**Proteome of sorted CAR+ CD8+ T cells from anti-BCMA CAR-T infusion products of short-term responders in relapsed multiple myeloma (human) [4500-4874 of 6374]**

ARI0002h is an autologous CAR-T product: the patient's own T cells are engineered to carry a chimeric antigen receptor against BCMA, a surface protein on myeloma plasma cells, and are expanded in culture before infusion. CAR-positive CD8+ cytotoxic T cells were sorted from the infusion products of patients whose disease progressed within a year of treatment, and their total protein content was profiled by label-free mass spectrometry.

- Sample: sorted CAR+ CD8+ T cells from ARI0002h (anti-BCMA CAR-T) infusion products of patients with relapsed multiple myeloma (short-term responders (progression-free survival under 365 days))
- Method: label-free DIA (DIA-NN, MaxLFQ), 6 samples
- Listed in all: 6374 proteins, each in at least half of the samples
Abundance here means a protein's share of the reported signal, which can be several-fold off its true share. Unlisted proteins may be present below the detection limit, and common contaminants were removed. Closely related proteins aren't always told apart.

| rank | gene name | description | amount (ppm) |
| --- | --- | --- | --- |
| 4500 | SGF29 | SAGA-associated factor 29 | 22 |
| 4501 | UTP11 | Probable U3 small nucleolar RNA-associated protein 11 | 22 |
| 4502 | IL4I1 | L-amino-acid oxidase | 22 |
| 4503 | PTEN | Phosphatidylinositol 3,4,5-trisphosphate 3-phosphatase and dual-specificity protein phosphatase PTEN | 22 |
| 4504 | ALCAM | CD166 antigen | 22 |
| 4505 | OSBPL9 | Oxysterol-binding protein-related protein 9 | 22 |
| 4506 | HMCES | Abasic site processing protein HMCES | 22 |
| 4507 | CLIC4 | Chloride intracellular channel protein 4 | 22 |
| 4508 | DUSP12 | Dual specificity protein phosphatase 12 | 22 |
| 4509 | TCF20 | Transcription factor 20 | 22 |
| 4510 | COG1 | Conserved oligomeric Golgi complex subunit 1 | 22 |
| 4511 | SDF4 | 45 kDa calcium-binding protein | 22 |
| 4512 | LPGAT1 | Acyl-CoA:lysophosphatidylglycerol acyltransferase 1 | 22 |
| 4513 | PRUNE1 | Exopolyphosphatase PRUNE1 | 22 |
| 4514 | PHF23 | PHD finger protein 23 | 22 |
| 4515 | COQ6 | Ubiquinone biosynthesis monooxygenase COQ6, mitochondrial | 22 |
| 4516 | SNRNP35 | U11/U12 small nuclear ribonucleoprotein 35 kDa protein | 22 |
| 4517 | PDIA5 | Protein disulfide-isomerase A5 | 22 |
| 4518 | PDLIM5 | PDZ and LIM domain protein 5 | 22 |
| 4519 | MTHFR | Methylenetetrahydrofolate reductase (NADPH) | 22 |
| 4520 | ALAD | Delta-aminolevulinic acid dehydratase | 22 |
| 4521 | BCKDK | Branched-chain alpha-ketoacid dehydrogenase kinase | 21 |
| 4522 | CNOT11 | CCR4-NOT transcription complex subunit 11 | 21 |
| 4523 | FXN | Frataxin, mitochondrial | 21 |
| 4524 | HELB | DNA helicase B | 21 |
| 4525 | VPS52 | Vacuolar protein sorting-associated protein 52 homolog | 21 |
| 4526 | ZZEF1 | Zinc finger ZZ-type and EF-hand domain-containing protein 1 | 21 |
| 4527 | USP4 | Ubiquitin carboxyl-terminal hydrolase 4 | 21 |
| 4528 | TMUB2 | Transmembrane and ubiquitin-like domain-containing protein 2 | 21 |
| 4529 | ZWILCH | Protein zwilch homolog | 21 |
| 4530 | RAB19 | Ras-related protein Rab-19 | 21 |
| 4531 | CNOT6L | CCR4-NOT transcription complex subunit 6-like | 21 |
| 4532 | MAP2K4 | Dual specificity mitogen-activated protein kinase kinase 4 | 21 |
| 4533 | ARID4B | AT-rich interactive domain-containing protein 4B | 21 |
| 4534 | CTNNA1 | Catenin alpha-1 | 21 |
| 4535 | GPALPP1 | GPALPP motifs-containing protein 1 | 21 |
| 4536 | TBC1D23 | TBC1 domain family member 23 | 21 |
| 4537 | NAA35 | N-alpha-acetyltransferase 35, NatC auxiliary subunit | 21 |
| 4538 | MED30 | Mediator of RNA polymerase II transcription subunit 30 | 21 |
| 4539 | MTERF3 | Transcription termination factor 3, mitochondrial | 21 |
| 4540 | THUMPD3 | tRNA (guanine(6)-N(2))-methyltransferase THUMP3 | 21 |
| 4541 | RAF1 | RAF proto-oncogene serine/threonine-protein kinase | 21 |
| 4542 | RINT1 | RAD50-interacting protein 1 | 21 |
| 4543 | SZRD1 | SUZ RNA-binding domain-containing | 21 |
| 4544 | USP36 | Ubiquitin carboxyl-terminal hydrolase 36 | 21 |
| 4545 | HERC5 | E3 ISG15--protein ligase HERC5 | 21 |
| 4546 | ORC4 | Origin recognition complex subunit 4 | 21 |
| 4547 | RAD18 | E3 ubiquitin-protein ligase RAD18 | 21 |
| 4548 | NSUN4 | 5-cytosine rRNA methyltransferase NSUN4 | 21 |
| 4549 | IPO11 | Importin-11 | 21 |
| 4550 | L3MBTL3 | Lethal(3)malignant brain tumor-like protein 3 | 21 |
| 4551 | MAP3K20 | Mitogen-activated protein kinase kinase kinase 20 | 21 |
| 4552 | WDR13 | WD repeat-containing protein 13 | 21 |
| 4553 | IRF9 | Interferon regulatory factor 9 | 21 |
| 4554 | TSR3 | 18S rRNA aminocarboxypropyltransferase | 21 |
| 4555 | EXT2 | Exostosin-2 | 21 |
| 4556 | FCHO1 | F-BAR domain only protein 1 | 21 |
| 4557 | TRAPPC14 | Trafficking protein particle complex subunit 14 | 21 |
| 4558 | RDH10 | Retinol dehydrogenase 10 | 21 |
| 4559 | ECHDC2 | Enoyl-CoA hydratase domain-containing protein 2, mitochondrial | 21 |
| 4560 | IFIT5 | Interferon-induced protein with tetratricopeptide repeats 5 | 21 |
| 4561 | DNAJC21 | DnaJ homolog subfamily C member 21 | 21 |
| 4562 | ZNF609 | Zinc finger protein 609 | 21 |
| 4563 | PNISR | Arginine/serine-rich protein PNISR | 21 |
| 4564 | DDX28 | Probable ATP-dependent RNA helicase DDX28 | 21 |
| 4565 | ARG1 | Arginase-1 | 21 |
| 4566 | ALDH7A1 | Alpha-aminoadipic semialdehyde dehydrogenase | 21 |
| 4567 | GID8 | Glucose-induced degradation protein 8 homolog | 21 |
| 4568 | ARIH2 | E3 ubiquitin-protein ligase ARIH2 | 21 |
| 4569 | TBC1D25 | TBC1 domain family member 25 | 21 |
| 4570 | NOMO2 | BOS complex subunit NOMO2 | 21 |
| 4571 | NF1 | Neurofibromin | 21 |
| 4572 | PTER | N-acetyltaurine hydrolase | 21 |
| 4573 | MTM1 | Myotubularin | 21 |
| 4574 | PHF20L1 | PHD finger protein 20-like protein 1 | 21 |
| 4575 | TFB2M | Dimethyladenosine transferase 2, mitochondrial | 21 |
| 4576 | NEK1 | Serine/threonine-protein kinase Nek1 | 21 |
| 4577 | FZR1 | Fizzy-related protein homolog | 21 |
| 4578 | ALG3 | Dol-P-Man:Man(5)GlcNAc(2)-PP-Dol alpha-1,3-mannosyltransferase | 21 |
| 4579 | GAA | Lysosomal alpha-glucosidase | 21 |
| 4580 | RPTOR | Regulatory-associated protein of mTOR | 21 |
| 4581 | DSCC1 | Sister chromatid cohesion protein DCC1 | 21 |
| 4582 | MNAT1 | CDK-activating kinase assembly factor MAT1 | 21 |
| 4583 | ERO1B | ERO1-like protein beta | 21 |
| 4584 | PM20D2 | Xaa-Arg dipeptidase | 21 |
| 4585 | FBXO4 | F-box only protein 4 | 21 |
| 4586 | USP19 | Ubiquitin carboxyl-terminal hydrolase 19 | 21 |
| 4587 | WASHC3 | WASH complex subunit 3 | 21 |
| 4588 | PHC2 | Polyhomeotic-like protein 2 | 21 |
| 4589 | CENPA | Histone H3-like centromeric protein A | 21 |
| 4590 | APOOL | MICOS complex subunit MIC27 | 21 |
| 4591 | EOMES | Eomesodermin homolog | 21 |
| 4592 | CCDC127 | Coiled-coil domain-containing protein 127 | 21 |
| 4593 | PHKA2 | Phosphorylase b kinase regulatory subunit alpha, liver isoform | 21 |
| 4594 | MARF1 | Meiosis regulator and mRNA stability factor 1 | 21 |
| 4595 | SGTB | Small glutamine-rich tetratricopeptide repeat-containing protein beta | 21 |
| 4596 | SELENOO | Protein adenylyltransferase SelO, mitochondrial | 21 |
| 4597 | STX6 | Syntaxin-6 | 21 |
| 4598 | GPATCH4 | G patch domain-containing protein 4 | 21 |
| 4599 | ACTR8 | Actin-related protein 8 | 21 |
| 4600 | TXNDC9 | Thioredoxin domain-containing protein 9 | 21 |
| 4601 | APBB1 | Amyloid beta precursor protein binding family B member 1 | 21 |
| 4602 | MIPEP | Mitochondrial intermediate peptidase | 21 |
| 4603 | RPS6KA4 | Ribosomal protein S6 kinase alpha-4 | 21 |
| 4604 | RRN3 | RNA polymerase I-specific transcription initiation factor RRN3 | 21 |
| 4605 | SMARCAL1 | SWI/SNF-related matrix-associated actin-dependent regulator of chromatin subfamily A-like protein 1 | 21 |
| 4606 | ATP6V1F | V-type proton ATPase subunit F | 21 |
| 4607 | DNPH1 | 5-hydroxymethyl-dUMP N-hydrolase | 21 |
| 4608 | C8orf33 | UPF0488 protein C8orf33 | 21 |
| 4609 | INTS6 | Integrator complex subunit 6 | 21 |
| 4610 | NAA16 | N-alpha-acetyltransferase 16, NatA auxiliary subunit | 21 |
| 4611 | REEP4 | Receptor expression-enhancing protein 4 | 21 |
| 4612 | MAD2L1BP | MAD2L1-binding protein | 21 |
| 4613 | ANK3 | Ankyrin-3 | 21 |
| 4614 | KCTD5 | BTB/POZ domain-containing protein KCTD5 | 21 |
| 4615 | EI24 | Etoposide-induced protein 2.4 homolog | 21 |
| 4616 | FNBP4 | Formin-binding protein 4 | 21 |
| 4617 | SPDL1 | Protein Spindly | 20 |
| 4618 | PSMD10 | 26S proteasome non-ATPase regulatory subunit 10 | 20 |
| 4619 | ANAPC2 | Anaphase-promoting complex subunit 2 | 20 |
| 4620 | ESPL1 | Separin | 20 |
| 4621 | TINF2 | TERF1-interacting nuclear factor 2 | 20 |
| 4622 | NME6 | Nucleoside diphosphate kinase 6 | 20 |
| 4623 | DEGS1 | Sphingolipid delta(4)-desaturase DES1 | 20 |
| 4624 | SLC5A3 | Sodium/myo-inositol cotransporter | 20 |
| 4625 | DYNLT1 | Dynein light chain Tctex-type 1 | 20 |
| 4626 | CD46 | Membrane cofactor protein | 20 |
| 4627 | SCAF1 | Splicing factor, arginine/serine-rich 19 | 20 |
| 4628 | PPIL3 | Peptidyl-prolyl cis-trans isomerase-like 3 | 20 |
| 4629 | COMMD7 | COMM domain-containing protein 7 | 20 |
| 4630 | DNAAF10 | Dynein axonemal assembly factor 10 | 20 |
| 4631 | SLBP | Histone RNA hairpin-binding protein | 20 |
| 4632 | GATA3 | Trans-acting T-cell-specific transcription factor GATA-3 | 20 |
| 4633 | CACTIN | Splicing factor Cactin | 20 |
| 4634 | KCTD18 | BTB/POZ domain-containing protein KCTD18 | 20 |
| 4635 | UBR1 | E3 ubiquitin-protein ligase UBR1 | 20 |
| 4636 | ARID5A | AT-rich interactive domain-containing protein 5A | 20 |
| 4637 | PHF1 | PHD finger protein 1 | 20 |
| 4638 | MDM1 | Nuclear protein MDM1 | 20 |
| 4639 | RELB | Transcription factor RelB | 20 |
| 4640 | PPP3R1 | Calcineurin subunit B type 1 | 20 |
| 4641 | NLN | Neurolysin, mitochondrial | 20 |
| 4642 | MFN2 | Mitofusin-2 | 20 |
| 4643 | AVL9 | Late secretory pathway protein AVL9 homolog | 20 |
| 4644 | RMND5A | E3 ubiquitin-protein transferase RMND5A | 20 |
| 4645 | KDM5A | Lysine-specific demethylase 5A | 20 |
| 4646 | SLC38A5 | Sodium-coupled neutral amino acid transporter 5 | 20 |
| 4647 | ATXN3 | Ataxin-3 | 20 |
| 4648 | PIN4 | Peptidyl-prolyl cis-trans isomerase NIMA-interacting 4 | 20 |
| 4649 | DAGLB | Diacylglycerol lipase-beta | 20 |
| 4650 | TJP2 | Tight junction protein 2 | 20 |
| 4651 | PUS3 | tRNA pseudouridine(38/39) synthase | 20 |
| 4652 | GALC | Galactocerebrosidase | 20 |
| 4653 | CSNK1E | Casein kinase I isoform epsilon | 20 |
| 4654 | RNF31 | E3 ubiquitin-protein ligase RNF31 | 20 |
| 4655 | CEP170 | Centrosomal protein of 170 kDa | 20 |
| 4656 | GFER | FAD-linked sulfhydryl oxidase ALR | 20 |
| 4657 | RXRB | Retinoic acid receptor RXR-beta | 20 |
| 4658 | RNF167 | E3 ubiquitin-protein ligase RNF167 | 20 |
| 4659 | MED12 | Mediator of RNA polymerase II transcription subunit 12 | 20 |
| 4660 | YTHDF3 | YTH domain-containing family protein 3 | 20 |
| 4661 | ATG9A | Autophagy-related protein 9A | 20 |
| 4662 | EPDR1 | Mammalian ependymin-related protein 1 | 20 |
| 4663 | GTPBP8 | GTP-binding protein 8 | 20 |
| 4664 | NAA20 | N-alpha-acetyltransferase 20 | 20 |
| 4665 | PRKX | cAMP-dependent protein kinase catalytic subunit PRKX | 20 |
| 4666 | CCDC97 | Coiled-coil domain-containing protein 97 | 20 |
| 4667 | ARHGAP11A | Rho GTPase-activating protein 11A | 20 |
| 4668 | MCL1 | Induced myeloid leukemia cell differentiation protein Mcl-1 | 20 |
| 4669 | ATG16L1 | Autophagy-related protein 16-1 | 20 |
| 4670 | SLA2 | Src-like-adapter 2 | 20 |
| 4671 | TBC1D17 | TBC1 domain family member 17 | 20 |
| 4672 | TLK1 | Serine/threonine-protein kinase tousled-like 1 | 20 |
| 4673 | UBE2J1 | Ubiquitin-conjugating enzyme E2 J1 | 20 |
| 4674 | SMG1 | Serine/threonine-protein kinase SMG1 | 20 |
| 4675 | CD101 | Immunoglobulin superfamily member 2 | 20 |
| 4676 | ALDH5A1 | Succinate-semialdehyde dehydrogenase, mitochondrial | 20 |
| 4677 | ATP9B | Probable phospholipid-transporting ATPase IIB | 20 |
| 4678 | NAGLU | Alpha-N-acetylglucosaminidase | 20 |
| 4679 | TRAPPC2L | Trafficking protein particle complex subunit 2-like protein | 20 |
| 4680 | ZFAND6 | AN1-type zinc finger protein 6 | 20 |
| 4681 | TNIK | TRAF2 and NCK-interacting protein kinase | 20 |
| 4682 | CENPV | Centromere protein V | 20 |
| 4683 | MRPL28 | Large ribosomal subunit protein bL28m | 20 |
| 4684 | PHKB | Phosphorylase b kinase regulatory subunit beta | 20 |
| 4685 | CDCA3 | Cell division cycle-associated protein 3 | 20 |
| 4686 | TMT1A | Thiol S-methyltransferase TMT1A | 20 |
| 4687 | ZNF281 | Zinc finger protein 281 | 20 |
| 4688 | USP16 | Ubiquitin carboxyl-terminal hydrolase 16 | 20 |
| 4689 | ATP2B1 | Plasma membrane calcium-transporting ATPase 1 | 20 |
| 4690 | TTC27 | Tetratricopeptide repeat protein 27 | 20 |
| 4691 | COG6 | Conserved oligomeric Golgi complex subunit 6 | 20 |
| 4692 | STK38L | Serine/threonine-protein kinase 38-like | 20 |
| 4693 | MED20 | Mediator of RNA polymerase II transcription subunit 20 | 20 |
| 4694 | AFDN | Afadin | 20 |
| 4695 | TMF1 | TATA element modulatory factor | 20 |
| 4696 | STXBP5 | Syntaxin-binding protein 5 | 20 |
| 4697 | TRMT1L | tRNA (guanine(27)-N(2))-dimethyltransferase | 20 |
| 4698 | DHRSX | Polyprenol dehydrogenase | 20 |
| 4699 | SLC30A9 | Proton-coupled zinc antiporter SLC30A9, mitochondrial | 20 |
| 4700 | KHDC4 | KH homology domain-containing protein 4 | 20 |
| 4701 | PDK1 | [Pyruvate dehydrogenase (acetyl-transferring)] kinase isozyme 1, mitochondrial | 20 |
| 4702 | VPS37B | Vacuolar protein sorting-associated protein 37B | 20 |
| 4703 | TMEM147 | BOS complex subunit TMEM147 | 20 |
| 4704 | PUM2 | Pumilio homolog 2 | 20 |
| 4705 | POC1B | POC1 centriolar protein homolog B | 20 |
| 4706 | TRBV7-9 | T cell receptor beta variable 7-9 | 20 |
| 4707 | SIL1 | Nucleotide exchange factor SIL1 | 20 |
| 4708 | PIGN | GPI ethanolamine phosphate transferase 1 | 20 |
| 4709 | SLC35F6 | Solute carrier family 35 member F6 | 20 |
| 4710 | TAPT1 | Transmembrane anterior posterior transformation protein 1 homolog | 20 |
| 4711 | CDCA2 | Cell division cycle-associated protein 2 | 20 |
| 4712 | ORC6 | Origin recognition complex subunit 6 | 20 |
| 4713 | BMI1 | Polycomb complex protein BMI-1 | 19 |
| 4714 | XIAP | E3 ubiquitin-protein ligase XIAP | 19 |
| 4715 | DIPK2A | Divergent protein kinase domain 2A | 19 |
| 4716 | MIF4GD | MIF4G domain-containing protein | 19 |
| 4717 | FAM169A | Soluble lamin-associated protein of 75 kDa | 19 |
| 4718 | RASA3 | Ras GTPase-activating protein 3 | 19 |
| 4719 | PPP4R3B | Serine/threonine-protein phosphatase 4 regulatory subunit 3B | 19 |
| 4720 | ITM2A | Integral membrane protein 2A | 19 |
| 4721 | HYCC1 | Hyccin | 19 |
| 4722 | RBM23 | Probable RNA-binding protein 23 | 19 |
| 4723 | BAP1 | Ubiquitin carboxyl-terminal hydrolase BAP1 | 19 |
| 4724 | GPAT4 | Glycerol-3-phosphate acyltransferase 4 | 19 |
| 4725 | CLNS1A | Methylosome subunit pICln | 19 |
| 4726 | GTF2H4 | General transcription factor IIH subunit 4 | 19 |
| 4727 | CCM2 | Cerebral cavernous malformations 2 protein | 19 |
| 4728 | NOL12 | Nucleolar protein 12 | 19 |
| 4729 | TADA3 | Transcriptional adapter 3 | 19 |
| 4730 | CCDC90B | Coiled-coil domain-containing protein 90B, mitochondrial | 19 |
| 4731 | RSBN1L | Lysine-specific demethylase RSBN1L | 19 |
| 4732 | KIAA1671 | Uncharacterized protein KIAA1671 | 19 |
| 4733 | UPRT | Uracil phosphoribosyltransferase homolog | 19 |
| 4734 | SV2A | Synaptic vesicle glycoprotein 2A | 19 |
| 4735 | SMIM8 | Small integral membrane protein 8 | 19 |
| 4736 | ERGIC2 | Endoplasmic reticulum-Golgi intermediate compartment protein 2 | 19 |
| 4737 | FLAD1 | FAD synthase | 19 |
| 4738 | ZC3HAV1L | Zinc finger CCCH-type antiviral protein 1-like | 19 |
| 4739 | FNDC3A | Fibronectin type-III domain-containing protein 3A | 19 |
| 4740 | BARD1 | BRCA1-associated RING domain protein 1 | 19 |
| 4741 | VPS13A | Intermembrane lipid transfer protein VPS13A | 19 |
| 4742 | CHMP3 | Charged multivesicular body protein 3 | 19 |
| 4743 | ARRDC1 | Arrestin domain-containing protein 1 | 19 |
| 4744 | CD28 | T-cell-specific surface glycoprotein CD28 | 19 |
| 4745 | ABCB8 | Mitochondrial potassium channel ATP-binding subunit | 19 |
| 4746 | RRAS | Ras-related protein R-Ras | 19 |
| 4747 | ERC1 | ELKS/Rab6-interacting/CAST family member 1 | 19 |
| 4748 | EHBP1L1 | EH domain-binding protein 1-like protein 1 | 19 |
| 4749 | APBA3 | Amyloid-beta A4 precursor protein-binding family A member 3 | 19 |
| 4750 | COMMD9 | COMM domain-containing protein 9 | 19 |
| 4751 | PPP1R12C | Protein phosphatase 1 regulatory subunit 12C | 19 |
| 4752 | FBXL8 | F-box/LRR-repeat protein 8 | 19 |
| 4753 | ARFGAP1 | ADP-ribosylation factor GTPase-activating protein 1 | 19 |
| 4754 | FADD | FAS-associated death domain protein | 19 |
| 4755 | HEATR6 | HEAT repeat-containing protein 6 | 19 |
| 4756 | FBXL18 | F-box/LRR-repeat protein 18 | 19 |
| 4757 | PNPLA8 | Calcium-independent phospholipase A2-gamma | 19 |
| 4758 | POFUT1 | GDP-fucose protein O-fucosyltransferase 1 | 19 |
| 4759 | DCP2 | m7GpppN-mRNA hydrolase | 19 |
| 4760 | MSL2 | E3 ubiquitin-protein ligase MSL2 | 19 |
| 4761 | PRORP | Mitochondrial ribonuclease P catalytic subunit | 19 |
| 4762 | ACY1 | Aminoacylase-1 | 19 |
| 4763 | MEAF6 | Chromatin modification-related protein MEAF6 | 19 |
| 4764 | CA2 | Carbonic anhydrase 2 | 19 |
| 4765 | NPAT | Protein NPAT | 19 |
| 4766 | CHST14 | Carbohydrate sulfotransferase 14 | 19 |
| 4767 | SPG21 | Maspardin | 19 |
| 4768 | NCOA3 | Nuclear receptor coactivator 3 | 19 |
| 4769 | COMMD3 | COMM domain-containing protein 3 | 19 |
| 4770 | RPUSD2 | Pseudouridylate synthase RPUSD2 | 19 |
| 4771 | EYA3 | Protein phosphatase EYA3 | 19 |
| 4772 | LRIF1 | Ligand-dependent nuclear receptor-interacting factor 1 | 19 |
| 4773 | KIF20A | Kinesin-like protein KIF20A | 19 |
| 4774 | CASP10 | Caspase-10 | 19 |
| 4775 | DHRS7B | Dehydrogenase/reductase SDR family member 7B | 19 |
| 4776 | BCL10 | B-cell lymphoma/leukemia 10 | 19 |
| 4777 | DUS1L | tRNA-dihydrouridine(16/17) synthase [NAD(P)(+)]-like | 19 |
| 4778 | NTRK3/NTRK2 | NT-3 growth factor receptor | 19 |
| 4779 | TUBGCP4 | Gamma-tubulin complex component 4 | 19 |
| 4780 | TEX30 | Testis-expressed protein 30 | 19 |
| 4781 | CLN5 | Bis(monoacylglycero)phosphate synthase CLN5 | 19 |
| 4782 | CTDSP1 | Carboxy-terminal domain RNA polymerase II polypeptide A small phosphatase 1 | 19 |
| 4783 | OGFOD1 | Prolyl 3-hydroxylase OGFOD1 | 19 |
| 4784 | GNPTAB | N-acetylglucosamine-1-phosphotransferase subunits alpha/beta | 19 |
| 4785 | DCAF11 | DDB1- and CUL4-associated factor 11 | 19 |
| 4786 | RNF138 | E3 ubiquitin-protein ligase RNF138 | 19 |
| 4787 | PPFIA1 | Liprin-alpha-1 | 19 |
| 4788 | CIT | Citron Rho-interacting kinase | 19 |
| 4789 | RAB23 | Ras-related protein Rab-23 | 19 |
| 4790 | CAMK2G | Calcium/calmodulin-dependent protein kinase type II subunit gamma | 19 |
| 4791 | ATG7 | Ubiquitin-like modifier-activating enzyme ATG7 | 19 |
| 4792 | MROH1 | Maestro heat-like repeat-containing protein family member 1 | 19 |
| 4793 | VPS26C | Vacuolar protein sorting-associated protein 26C | 19 |
| 4794 | CEND1 | Cell cycle exit and neuronal differentiation protein 1 | 19 |
| 4795 | ZNF888 | Zinc finger protein 888 | 19 |
| 4796 | DOLPP1 | Dolichyldiphosphatase 1 | 19 |
| 4797 | MON2 | Protein MON2 homolog | 19 |
| 4798 | SSBP4 | Single-stranded DNA-binding protein 4 | 19 |
| 4799 | AGTPBP1 | Cytosolic carboxypeptidase 1 | 19 |
| 4800 | FYCO1 | FYVE and coiled-coil domain-containing protein 1 | 19 |
| 4801 | COQ8B | Atypical kinase COQ8B, mitochondrial | 19 |
| 4802 | BRMS1L | Breast cancer metastasis-suppressor 1-like protein | 19 |
| 4803 | DTL | Denticleless protein homolog | 19 |
| 4804 | INO80 | Chromatin-remodeling ATPase INO80 | 19 |
| 4805 | GATAD1 | GATA zinc finger domain-containing protein 1 | 19 |
| 4806 | PARVB | Beta-parvin | 19 |
| 4807 | CSF1R | Macrophage colony-stimulating factor 1 receptor | 19 |
| 4808 | VPS50 | Syndetin | 19 |
| 4809 | YIPF6 | Protein YIPF6 | 19 |
| 4810 | TARBP2 | RISC-loading complex subunit TARBP2 | 19 |
| 4811 | C1orf174 | UPF0688 protein C1orf174 | 19 |
| 4812 | GINS4 | DNA replication complex GINS protein SLD5 | 19 |
| 4813 | COG8 | Conserved oligomeric Golgi complex subunit 8 | 19 |
| 4814 | RAD51 | DNA repair protein RAD51 homolog 1 | 18 |
| 4815 | MED31 | Mediator of RNA polymerase II transcription subunit 31 | 18 |
| 4816 | EXOG | Nuclease EXOG, mitochondrial | 18 |
| 4817 | DVL2 | Segment polarity protein dishevelled homolog DVL-2 | 18 |
| 4818 | C3orf38 | Uncharacterized protein C3orf38 | 18 |
| 4819 | SEMA4A | Semaphorin-4A | 18 |
| 4820 | KANSL3 | KAT8 regulatory NSL complex subunit 3 | 18 |
| 4821 | CCP110 | Centriolar coiled-coil protein of 110 kDa | 18 |
| 4822 | LARP4 | La-related protein 4 | 18 |
| 4823 | ATP8A1 | Phospholipid-transporting ATPase IA | 18 |
| 4824 | SORBS3 | Vinexin | 18 |
| 4825 | LENG8 | Leukocyte receptor cluster member 8 | 18 |
| 4826 | ELP2 | Elongator complex protein 2 | 18 |
| 4827 | ATP1B1 | Sodium/potassium-transporting ATPase subunit beta-1 | 18 |
| 4828 | ELP4 | Elongator complex protein 4 | 18 |
| 4829 | CEP97 | Centrosomal protein of 97 kDa | 18 |
| 4830 | NMRAL1 | NmrA-like family domain-containing protein 1 | 18 |
| 4831 | GPR68 | G-protein coupled receptor 68 | 18 |
| 4832 | VAMP3 | Vesicle-associated membrane protein 3 | 18 |
| 4833 | NABP2 | SOSS complex subunit B1 | 18 |
| 4834 | MAPK8 | Mitogen-activated protein kinase 8 | 18 |
| 4835 | SYNJ2 | Synaptojanin-2 | 18 |
| 4836 | ERCC1 | DNA excision repair protein ERCC-1 | 18 |
| 4837 | SMAD3 | Mothers against decapentaplegic homolog 3 | 18 |
| 4838 | CENPQ | Centromere protein Q | 18 |
| 4839 | NOA1 | Nitric oxide-associated protein 1 | 18 |
| 4840 | COG2 | Conserved oligomeric Golgi complex subunit 2 | 18 |
| 4841 | MTO1 | 5-taurinomethyluridine-[tRNA] synthase subunit MTO1, mitochondrial | 18 |
| 4842 | GCAT | 2-amino-3-ketobutyrate coenzyme A ligase, mitochondrial | 18 |
| 4843 | PPP6R2 | Serine/threonine-protein phosphatase 6 regulatory subunit 2 | 18 |
| 4844 | TTC9C | Tetratricopeptide repeat protein 9C | 18 |
| 4845 | MED15 | Mediator of RNA polymerase II transcription subunit 15 | 18 |
| 4846 | MMP24OS | Protein MMP24OS | 18 |
| 4847 | FAM76A | Protein FAM76A | 18 |
| 4848 | CDK13 | Cyclin-dependent kinase 13 | 18 |
| 4849 | RETSAT | All-trans-retinol 13,14-reductase | 18 |
| 4850 | ADAM8 | Disintegrin and metalloproteinase domain-containing protein 8 | 18 |
| 4851 | C19orf47 | Uncharacterized protein C19orf47 | 18 |
| 4852 | RICTOR | Rapamycin-insensitive companion of mTOR | 18 |
| 4853 | ZMAT2 | Zinc finger matrin-type protein 2 | 18 |
| 4854 | QSOX2 | Sulfhydryl oxidase 2 | 18 |
| 4855 | STX5 | Syntaxin-5 | 18 |
| 4856 | ERCC5 | DNA excision repair protein ERCC-5 | 18 |
| 4857 | C8orf82 | UPF0598 protein C8orf82 | 18 |
| 4858 | NUMB | Protein numb homolog | 18 |
| 4859 | TM7SF2 | Delta(14)-sterol reductase TM7SF2 | 18 |
| 4860 | SIKE1 | Suppressor of IKBKE 1 | 18 |
| 4861 | PRR14 | Proline-rich protein 14 | 18 |
| 4862 | IL10RB | Interleukin-10 receptor subunit beta | 18 |
| 4863 | PSEN1 | Presenilin-1 | 18 |
| 4864 | METTL9 | Protein-L-histidine N-pros-methyltransferase | 18 |
| 4865 | ATF7IP | Activating transcription factor 7-interacting protein 1 | 18 |
| 4866 | RNF169 | E3 ubiquitin-protein ligase RNF169 | 18 |
| 4867 | STEEP1 | STING ER exit protein | 18 |
| 4868 | TDRD7 | Tudor domain-containing protein 7 | 18 |
| 4869 | TADA2B | Transcriptional adapter 2-beta | 18 |
| 4870 | TRAPPC10 | Trafficking protein particle complex subunit 10 | 18 |
| 4871 | GTF2H1 | General transcription factor IIH subunit 1 | 18 |
| 4872 | TTC7A | Tetratricopeptide repeat protein 7A | 18 |
| 4873 | SETMAR | Histone-lysine N-methyltransferase SETMAR | 18 |
| 4874 | PRKAR1B | cAMP-dependent protein kinase type I-beta regulatory subunit | 18 |